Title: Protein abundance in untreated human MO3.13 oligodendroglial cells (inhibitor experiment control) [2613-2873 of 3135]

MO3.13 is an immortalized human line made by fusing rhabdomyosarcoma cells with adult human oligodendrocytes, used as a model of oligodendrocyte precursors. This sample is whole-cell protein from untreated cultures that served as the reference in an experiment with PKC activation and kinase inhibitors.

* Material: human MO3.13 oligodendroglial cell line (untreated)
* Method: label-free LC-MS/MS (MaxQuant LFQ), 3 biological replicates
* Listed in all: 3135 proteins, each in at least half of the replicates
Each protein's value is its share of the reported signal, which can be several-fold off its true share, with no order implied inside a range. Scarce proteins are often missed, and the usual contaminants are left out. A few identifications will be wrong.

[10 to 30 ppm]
ABI1 (Abl interactor 1) [Q8IZP0]; ABRAXAS2 (BRISC complex subunit Abraxas 2) [Q15018]; ACTR8 (Actin-related protein 8) [Q9H981]; AK4 (Adenylate kinase 4, mitochondrial) [P27144]; ALG1 (Chitobiosyldiphosphodolichol beta-mannosyltransferase) [Q9BT22]; ALG5 (Dolichyl-phosphate beta-glucosyltransferase) [Q9Y673]; ANAPC4 (Anaphase-promoting complex subunit 4) [Q9UJX5]; ANAPC7 (Anaphase-promoting complex subunit 7) [Q9UJX3]; AP1S1 (AP-1 complex subunit sigma-1A) [P61966]; AP3S1 (AP-3 complex subunit sigma-1) [Q92572]; APOBEC3B (DNA dC->dU-editing enzyme APOBEC-3B) [Q9UH17]; ARFIP1 (Arfaptin-1) [P53367]; ARFIP2 (Arfaptin-2) [P53365]; ARHGAP6 (Rho GTPase-activating protein 6) [O43182]; ARL2 (ADP-ribosylation factor-like protein 2) [P36404]; AS3MT (Arsenite methyltransferase) [Q9HBK9]; ASH2L (Set1/Ash2 histone methyltransferase complex subunit ASH2) [Q9UBL3]; ASRGL1 (Isoaspartyl peptidase/L-asparaginase) [Q7L266]; ASS1 (Argininosuccinate synthase) [P00966]; ATAD2 (ATPase family AAA domain-containing protein 2) [Q6PL18].
ATL2 (Atlastin-2) [Q8NHH9]; ATL3 (Atlastin-3) [Q6DD88]; ATP13A1 (Endoplasmic reticulum transmembrane helix translocase) [Q9HD20]; ATP6AP2 (Renin receptor) [O75787]; AURKA (Aurora kinase A) [O14965]; BABAM1 (BRISC and BRCA1-A complex member 1) [Q9NWV8]; BCAT2 (Branched-chain-amino-acid aminotransferase, mitochondrial) [O15382]; BCKDHA (2-oxoisovalerate dehydrogenase subunit alpha, mitochondrial) [P12694]; BROX (BRO1 domain-containing protein BROX) [Q5VW32]; BTAF1 (TATA-binding protein-associated factor 172) [O14981]; C11orf68 (UPF0696 protein C11orf68) [Q9H3H3]; C1orf198 (Uncharacterized protein C1orf198) [Q9H425]; C9orf78 (Splicing factor C9orf78) [Q9NZ63]; CC2D1B (Coiled-coil and C2 domain-containing protein 1B) [Q5T0F9]; CEP41 (Centrosomal protein of 41 kDa) [Q9BYV8]; CERS2 (Ceramide synthase 2) [Q96G23]; CERT1 (Ceramide transfer protein) [Q9Y5P4]; CHAF1B (Chromatin assembly factor 1 subunit B) [Q13112]; CHAMP1 (Chromosome alignment-maintaining phosphoprotein 1) [Q96JM3]; CHN1 (N-chimaerin) [P15882].
CKAP2 (Cytoskeleton-associated protein 2) [Q8WWK9]; CMSS1 (Protein CMSS1) [Q9BQ75]; COIL (Coilin) [P38432]; COL5A1 (Collagen alpha-1(V) chain) [P20908]; CORO1A (Coronin-1A) [P31146]; COX5B (Cytochrome c oxidase subunit 5B, mitochondrial) [P10606]; CPPED1 (Serine/threonine-protein phosphatase CPPED1) [Q9BRF8]; CPT2 (Carnitine O-palmitoyltransferase 2, mitochondrial) [P23786]; DAPK3 (Death-associated protein kinase 3) [O43293]; DCAF7 (DDB1- and CUL4-associated factor 7) [P61962]; DCP2 (m7GpppN-mRNA hydrolase) [Q8IU60]; DDI2 (Protein DDI1 homolog 2) [Q5TDH0]; DDRGK1 (DDRGK domain-containing protein 1) [Q96HY6]; DDX41 (Probable ATP-dependent RNA helicase DDX41) [Q9UJV9]; DDX46 (Probable ATP-dependent RNA helicase DDX46) [Q7L014]; DHX37 (Probable ATP-dependent RNA helicase DHX37) [Q8IY37]; DHX8 (ATP-dependent RNA helicase DHX8) [Q14562]; DNAAF10 (Dynein axonemal assembly factor 10) [Q96MX6]; DNM1 (Dynamin-1) [Q05193]; DPH5 (Diphthine methyl ester synthase) [Q9H2P9].
DR1 (Protein Dr1) [Q01658]; DVL2 (Segment polarity protein dishevelled homolog DVL-2) [O14641]; ECM1 (Extracellular matrix protein 1) [Q16610]; EGFR (Epidermal growth factor receptor) [P00533]; EIF1B (Eukaryotic translation initiation factor 1b) [O60739]; ERI1 (3'-5' exoribonuclease 1) [Q8IV48]; EXOC1 (Exocyst complex component 1) [Q9NV70]; EXOC2 (Exocyst complex component 2) [Q96KP1]; EXOC4 (Exocyst complex component 4) [Q96A65]; EZH2 (Histone-lysine N-methyltransferase EZH2) [Q15910]; FBN2 (Fibrillin-2) [P35556]; FBXO7 (F-box only protein 7) [Q9Y3I1]; FLRT2 (Leucine-rich repeat transmembrane protein FLRT2) [O43155]; FN3K (Fructosamine-3-kinase) [Q9H479]; FSD1 (Fibronectin type III and SPRY domain-containing protein 1) [Q9BTV5]; GADD45GIP1 (Large ribosomal subunit protein mL64) [Q8TAE8]; GATAD2B (Transcriptional repressor p66-beta) [Q8WXI9]; GET4 (Golgi to ER traffic protein 4 homolog) [Q7L5D6]; GGA2 (ADP-ribosylation factor-binding protein GGA2) [Q9UJY4]; GINS1 (DNA replication complex GINS protein PSF1) [Q14691].
GLIPR2 (Golgi-associated plant pathogenesis-related protein 1) [Q9H4G4]; GMPR2 (GMP reductase 2) [Q9P2T1]; GNE (Bifunctional UDP-N-acetylglucosamine 2-epimerase/N-acetylmannosamine kinase) [Q9Y223]; GNPNAT1 (Glucosamine 6-phosphate N-acetyltransferase) [Q96EK6]; GPX8 (Probable glutathione peroxidase 8) [Q8TED1]; GRN (Progranulin) [P28799]; GTPBP10 (GTP-binding protein 10) [A4D1E9]; HERC4 (Probable E3 ubiquitin-protein ligase HERC4) [Q5GLZ8]; HGH1 (Protein HGH1 homolog) [Q9BTY7]; HGS (Hepatocyte growth factor-regulated tyrosine kinase substrate) [O14964]; HIP1 (Huntingtin-interacting protein 1) [O00291]; HLTF (Helicase-like transcription factor) [Q14527]; HPCAL1 (Hippocalcin-like protein 1) [P37235]; HPS6 (BLOC-2 complex member HPS6) [Q86YV9]; HSDL1 (Inactive hydroxysteroid dehydrogenase-like protein 1) [Q3SXM5]; HYCC1 (Hyccin) [Q9BYI3]; IKBIP (Inhibitor of nuclear factor kappa-B kinase-interacting protein) [Q70UQ0]; IMP3 (U3 small nucleolar ribonucleoprotein protein IMP3) [Q9NV31]; IMPA1 (Inositol monophosphatase 1) [P29218]; IMPDH1 (Inosine-5'-monophosphate dehydrogenase 1) [P20839].
INPPL1 (Phosphatidylinositol 3,4,5-trisphosphate 5-phosphatase 2) [O15357]; INTS2 (Integrator complex subunit 2) [Q9H0H0]; INTS5 (Integrator complex subunit 5) [Q6P9B9]; INTS6 (Integrator complex subunit 6) [Q9UL03]; IPO8 (Importin-8) [O15397]; ISY1 (Pre-mRNA-splicing factor ISY1 homolog) [Q9ULR0]; JAM3 (Junctional adhesion molecule C) [Q9BX67]; KANK2 (KN motif and ankyrin repeat domain-containing protein 2) [Q63ZY3]; KCTD5 (BTB/POZ domain-containing protein KCTD5) [Q9NXV2]; KIF20A (Kinesin-like protein KIF20A) [O95235]; KIF23 (Kinesin-like protein KIF23) [Q02241]; KRT18 (Keratin, type I cytoskeletal 18) [P05783]; LANCL2 (LanC-like protein 2) [Q9NS86]; LARP4B (La-related protein 4B) [Q92615]; LMCD1 (LIM and cysteine-rich domains protein 1) [Q9NZU5]; LNPK (Endoplasmic reticulum junction formation protein lunapark) [Q9C0E8]; LRSAM1 (E3 ubiquitin-protein ligase LRSAM1) [Q6UWE0]; LSM6 (U6 snRNA-associated Sm-like protein LSm6) [P62312]; LUC7L (Putative RNA-binding protein Luc7-like 1) [Q9NQ29]; MBLAC2 (Acyl-coenzyme A thioesterase MBLAC2) [Q68D91].
MBOAT7 (Membrane-bound acylglycerophosphatidylinositol O-acyltransferase MBOAT7) [Q96N66]; MED12 (Mediator of RNA polymerase II transcription subunit 12) [Q93074]; MED30 (Mediator of RNA polymerase II transcription subunit 30) [Q96HR3]; METTL3 (N(6)-adenosine-methyltransferase catalytic subunit METTL3) [Q86U44]; MFN2 (Mitofusin-2) [O95140]; MGMT (Methylated-DNA--protein-cysteine methyltransferase) [P16455]; MICU1 (Calcium uptake protein 1, mitochondrial) [Q9BPX6]; MIX23 (Protein MIX23) [Q4VC31]; MPC2 (Mitochondrial pyruvate carrier 2) [O95563]; MRPL10 (Large ribosomal subunit protein uL10m) [Q7Z7H8]; MRPL2 (Large ribosomal subunit protein uL2m) [Q5T653]; MRPL50 (Large ribosomal subunit protein mL50) [Q8N5N7]; MRPS5 (Small ribosomal subunit protein uS5m) [P82675]; MVD (Diphosphomevalonate decarboxylase) [P53602]; MVK (Mevalonate kinase) [Q03426]; NAPG (Gamma-soluble NSF attachment protein) [Q99747]; NBN (Nibrin) [O60934]; NCAPG2 (Condensin-2 complex subunit G2) [Q86XI2]; NDN (Necdin) [Q99608]; NDUFAF3 (NADH dehydrogenase [ubiquinone] 1 alpha subcomplex assembly factor 3) [Q9BU61].
NDUFB4 (NADH dehydrogenase [ubiquinone] 1 beta subcomplex subunit 4) [O95168]; NEB (Nebulin) [P20929]; NEK6 (Serine/threonine-protein kinase Nek6) [Q9HC98]; NFYC (Nuclear transcription factor Y subunit gamma) [Q13952]; NGDN (Neuroguidin) [Q8NEJ9]; NIPSNAP2 (Protein NipSnap homolog 2) [O75323]; NPC2 (NPC intracellular cholesterol transporter 2) [P61916]; NR2F6 (Nuclear receptor subfamily 2 group F member 6) [P10588]; NSMCE3 (Non-structural maintenance of chromosomes element 3 homolog) [Q96MG7]; NUP58 (Nucleoporin p58/p45) [Q9BVL2]; OSBPL3 (Oxysterol-binding protein-related protein 3) [Q9H4L5]; P3H3 (Prolyl 3-hydroxylase 3) [Q8IVL6]; PAAF1 (Proteasomal ATPase-associated factor 1) [Q9BRP4]; PAK1IP1 (p21-activated protein kinase-interacting protein 1) [Q9NWT1]; PAK4 (Serine/threonine-protein kinase PAK 4) [O96013]; PANK4 (4'-phosphopantetheine phosphatase) [Q9NVE7]; PCIF1 (mRNA (2'-O-methyladenosine-N(6)-)-methyltransferase) [Q9H4Z3]; PCYT2 (Ethanolamine-phosphate cytidylyltransferase) [Q99447]; PDF (Peptide deformylase, mitochondrial) [Q9HBH1]; PDP1 ([Pyruvate dehydrogenase [acetyl-transferring]]-phosphatase 1, mitochondrial) [Q9P0J1].
PIP5K1A (Phosphatidylinositol 4-phosphate 5-kinase type-1 alpha) [Q99755]; PISD (Phosphatidylserine decarboxylase proenzyme, mitochondrial) [Q9UG56]; PLBD2 (Putative phospholipase B-like 2) [Q8NHP8]; POLA2 (DNA polymerase alpha subunit B) [Q14181]; POLR1F (DNA-directed RNA polymerase I subunit RPA43) [Q3B726]; POLR2I (DNA-directed RNA polymerase II subunit RPB9) [P36954]; POLR3A (DNA-directed RNA polymerase III subunit RPC1) [O14802]; POLR3B (DNA-directed RNA polymerase III subunit RPC2) [Q9NW08]; PPM1B (Protein phosphatase 1B) [O75688]; PPP1R3D (Protein phosphatase 1 regulatory subunit 3D) [O95685]; PPP3R1 (Calcineurin subunit B type 1) [P63098]; PRCP (Lysosomal Pro-X carboxypeptidase) [P42785]; PRKAB1 (5'-AMP-activated protein kinase subunit beta-1) [Q9Y478]; PRPF3 (U4/U6 small nuclear ribonucleoprotein Prp3) [O43395]; PTCD1 (Pentatricopeptide repeat-containing protein 1, mitochondrial) [O75127]; PTGR2 (Prostaglandin reductase 2) [Q8N8N7]; RAB13 (Ras-related protein Rab-13) [P51153]; RAB34 (Ras-related protein Rab-34) [Q9BZG1]; RAB5B (Ras-related protein Rab-5B) [P61020]; RABEP1 (Rab GTPase-binding effector protein 1) [Q15276].
RABGGTA (Geranylgeranyl transferase type-2 subunit alpha) [Q92696]; RABGGTB (Geranylgeranyl transferase type-2 subunit beta) [P53611]; RABL6 (Rab-like protein 6) [Q3YEC7]; RAD50 (DNA repair protein RAD50) [Q92878]; RBBP5 (Retinoblastoma-binding protein 5) [Q15291]; REEP1 (Receptor expression-enhancing protein 1) [Q9H902]; RFTN1 (Raftlin) [Q14699]; RIDA (2-iminobutanoate/2-iminopropanoate deaminase) [P52758]; RNF25 (E3 ubiquitin-protein ligase RNF25) [Q96BH1]; RPF1 (Ribosome production factor 1) [Q9H9Y2]; RPP25L (Ribonuclease P protein subunit p25-like protein) [Q8N5L8]; RPRD1A (Regulation of nuclear pre-mRNA domain-containing protein 1A) [Q96P16]; RPS6KA3 (Ribosomal protein S6 kinase alpha-3) [P51812]; RPTOR (Regulatory-associated protein of mTOR) [Q8N122]; RRAGC/RRAGD (Ras-related GTP-binding protein C) [Q9HB90]; RRAS2/RRAS (Ras-related protein R-Ras2) [P62070]; SACS (Sacsin) [Q9NZJ4]; SAMD4B (Protein Smaug homolog 2) [Q5PRF9]; SAMHD1 (Deoxynucleoside triphosphate triphosphohydrolase SAMHD1) [Q9Y3Z3]; SAP30BP (SAP30-binding protein) [Q9UHR5].
SATB1/SATB2 (DNA-binding protein SATB1) [Q01826]; SEC24B (Protein transport protein Sec24B) [O95487]; SGF29 (SAGA-associated factor 29) [Q96ES7]; SIX1 (Homeobox protein SIX1) [Q15475]; SLC1A4 (Neutral amino acid transporter A) [P43007]; SLC27A4 (Long-chain fatty acid transport protein 4) [Q6P1M0]; SLK (STE20-like serine/threonine-protein kinase) [Q9H2G2]; SMPD1 (Sphingomyelin phosphodiesterase) [P17405]; SNAP23 (Synaptosomal-associated protein 23) [O00161]; SNCA (Alpha-synuclein) [P37840]; SPG21 (Maspardin) [Q9NZD8]; SPRY4 (Protein sprouty homolog 4) [Q9C004]; STARD3NL (STARD3 N-terminal-like protein) [O95772]; STIM1 (Stromal interaction molecule 1) [Q13586]; STX12 (Syntaxin-12) [Q86Y82]; STX18 (Syntaxin-18) [Q9P2W9]; STX7 (Syntaxin-7) [O15400]; SUFU (Suppressor of fused homolog) [Q9UMX1]; SUGP2 (SURP and G-patch domain-containing protein 2) [Q8IX01]; SULF1 (Extracellular sulfatase Sulf-1) [Q8IWU6].
SYNM (Synemin) [O15061]; TACC1 (Transforming acidic coiled-coil-containing protein 1) [O75410]; TACC3 (Transforming acidic coiled-coil-containing protein 3) [Q9Y6A5]; TAF5 (Transcription initiation factor TFIID subunit 5) [Q15542]; TASOR (Protein TASOR) [Q9UK61]; TBC1D15 (TBC1 domain family member 15) [Q8TC07]; TERF2 (Telomeric repeat-binding factor 2) [Q15554]; THOC5 (THO complex subunit 5) [Q13769]; TIMM13 (Mitochondrial import inner membrane translocase subunit Tim13) [Q9Y5L4]; TIMM17A (Mitochondrial import inner membrane translocase subunit Tim17-A) [Q99595]; TIMP1 (Metalloproteinase inhibitor 1) [P01033]; TLE3/TLE2/TLE4 (Transducin-like enhancer protein 3) [Q04726]; TMED5 (Transmembrane emp24 domain-containing protein 5) [Q9Y3A6]; TMEM11 (Transmembrane protein 11, mitochondrial) [P17152]; TMEM205 (Transmembrane protein 205) [Q6UW68]; TMEM214 (Transmembrane protein 214) [Q6NUQ4]; TOPBP1 (DNA topoisomerase 2-binding protein 1) [Q92547]; TP53BP1 (TP53-binding protein 1) [Q12888]; TRA2B (Transformer-2 protein homolog beta) [P62995]; TRAPPC5 (Trafficking protein particle complex subunit 5) [Q8IUR0].
TRIO (Triple functional domain protein) [O75962]; TRIP4 (Activating signal cointegrator 1) [Q15650]; TSC22D2 (TSC22 domain family protein 2) [O75157]; TSFM (Elongation factor Ts, mitochondrial) [P43897]; TSPAN4 (Tetraspanin-4) [O14817]; TWSG1 (Twisted gastrulation protein homolog 1) [Q9GZX9]; TXNL4A (Thioredoxin-like protein 4A) [P83876]; UBE2H (Ubiquitin-conjugating enzyme E2 H) [P62256]; UBE2R2 (Ubiquitin-conjugating enzyme E2 R2) [Q712K3]; UBR5 (E3 ubiquitin-protein ligase UBR5) [O95071]; UTP6 (U3 small nucleolar RNA-associated protein 6 homolog) [Q9NYH9]; VAC14 (Protein VAC14 homolog) [Q08AM6]; VPS18 (Vacuolar protein sorting-associated protein 18 homolog) [Q9P253]; VPS28 (Vacuolar protein sorting-associated protein 28 homolog) [Q9UK41]; WDR11 (WD repeat-containing protein 11) [Q9BZH6]; WDR26 (WD repeat-containing protein 26) [Q9H7D7]; WIZ (Protein Wiz) [O95785]; XPR1 (Solute carrier family 53 member 1) [Q9UBH6]; YJU2 (Splicing factor YJU2) [Q9BW85]; ZC3H11A (Zinc finger CCCH domain-containing protein 11A) [O75152].
ZNF622 (Cytoplasmic 60S subunit biogenesis factor ZNF622) [Q969S3].